Homo sapiens Zinc finger protein 616 (ZNF616) [Q08AN1]

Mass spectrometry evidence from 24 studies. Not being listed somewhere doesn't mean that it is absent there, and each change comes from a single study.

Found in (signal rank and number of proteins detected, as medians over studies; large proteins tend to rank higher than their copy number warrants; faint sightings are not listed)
Merkel cell carcinoma xenograft tumor (Homo sapiens with Mus musculus) [rank 2600 of 11000 (1 study)]
prostate tumor orthograft (Homo sapiens with Mus musculus) [rank 1900 of 3100 (1 study)]
A673 cells [rank 3700 of 6300 (1 study)]
N/TERT-1 keratinocytes [rank 4000 of 6900 (1 study)]
HT-29 cells [rank 4200 of 7500 (1 study)]
dermal microvascular endothelial cells [rank 4100 of 6500 (1 study)]
D283 Med cells [rank 5100 of 9600 (1 study)]
induced pluripotent stem cells [rank 4600 of 7600 (2 studies, 4300 to 5000)]
RKO cells [rank 4600 of 7300 (1 study)]
valve interstitial cells [rank 4700 of 7600 (1 study)]
embryoid bodies [rank 4900 of 7200 (1 study)]
HCT116 cells [rank 5200 of 7400 (1 study)]
LS180 cells [rank 7400 of 11000 (1 study)]
Huh7 cells [rank 7500 of 11000 (1 study)]

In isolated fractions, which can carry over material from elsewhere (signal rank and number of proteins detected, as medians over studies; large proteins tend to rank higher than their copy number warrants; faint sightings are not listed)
HEK293T cells, microsomes [rank 410 of 5600 (1 study)]

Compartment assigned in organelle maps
nucleus [NCI-H1568 cells, NCI-H2009 cells, NCI-H727 cells]

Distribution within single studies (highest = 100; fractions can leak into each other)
SUM185PE cells 100, MDA-MB-453 cells 76, HCC1599 cells 69, HCC2157 cells 65, down to MDA-MB-231 cells 34
fractions of HEK293T cells: microsomes 100, SEC61b-positive ER membrane vesicles 51, whole 41

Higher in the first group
human HEK293T cells; abasic-modified miR-34a vs negative control siRNA: 1.3× (n=5)
human HT-29 colorectal adenocarcinoma cells; 25 µM mitragynine (24 h) vs DMSO vehicle: 1.6× (n=5)
human SW1222 colorectal cancer cells; hypoxia vs normoxia, both at pH 6.4: 2.1× (n=3)

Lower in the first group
human HT29 colorectal cancer cells; PHD2 and GSTP1 double knockout vs control: 1.8× (n=3)
human HT-29 colorectal adenocarcinoma cells; 50 µM mitragynine (24 h) vs DMSO vehicle: quantified only in vehicle control (n=5)
induced hepatocytes differentiated from human iPSCs in culture vs human induced pluripotent stem cells; induced hepatocytes vs iPSCs, both control: quantified only in iPSC control (n=5)
H9 human embryonic stem cells differentiating into induced neurons by NGN2 induction; day 2 vs day 0 of neuronal differentiation: 2.4× (n=2)
H9 human embryonic stem cells differentiating into induced neurons by NGN2 induction; day 4 vs day 0 of neuronal differentiation: 2.3× (n=2)
H9 human embryonic stem cells differentiating into induced neurons by NGN2 induction; day 6 vs day 0 of neuronal differentiation: 1.8× (n=2)
H9 human embryonic stem cells differentiating into induced neurons by NGN2 induction; day 8 vs day 0 of neuronal differentiation: 1.9× (n=2); this study has 2 more such comparisons
human KOLF2.1J iPSCs differentiated into neurons in culture; day 3 of neuronal differentiation vs undifferentiated iPSCs: 4.2× (n=5)
human KOLF2.1J iPSCs differentiated into neurons in culture; day 7 of neuronal differentiation vs undifferentiated iPSCs: 4.5× (n=5)
human PaTu-8902 pancreatic cancer cells; 500 nM brequinar (7 days) vs DMSO: 1.7× (n=3)
human PaTu-8902 pancreatic cancer cells; 5 uM brequinar (7 days) vs DMSO: 2.3× (n=3)

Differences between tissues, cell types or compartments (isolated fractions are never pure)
human HEK293T cells expressing cleavable epitope-tagged SEC61b; microsomes vs cell lysate: 2.4× higher (n=3)

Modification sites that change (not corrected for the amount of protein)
S49 phosphorylation (Q08AN1): human PANC-1 pancreatic carcinoma cells; vvDD-IL2 vaccinia virus infection vs mock: 2.1× lower (n=4)